NEURL1 (E3 ubiquitin-protein ligase NEURL1) in Homo sapiens

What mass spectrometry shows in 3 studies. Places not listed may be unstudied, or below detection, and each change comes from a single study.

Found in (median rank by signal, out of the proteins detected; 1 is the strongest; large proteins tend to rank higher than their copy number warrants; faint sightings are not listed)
prefrontal cortex  no. 4400 of 8500 (1 study)
pancreatic islets  no. 4200 of 6900 (1 study)

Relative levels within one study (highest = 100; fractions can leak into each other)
HCC1937 cells 100, HCC70 cells 26, HCC1954 cells 25, BT-549 cells 22, down to SK-BR-3 cells 18
CAL-51 cells 100, HCC1143 cells 39, HCC1419 cells 21, HCC38 cells 20, down to T47D cells 16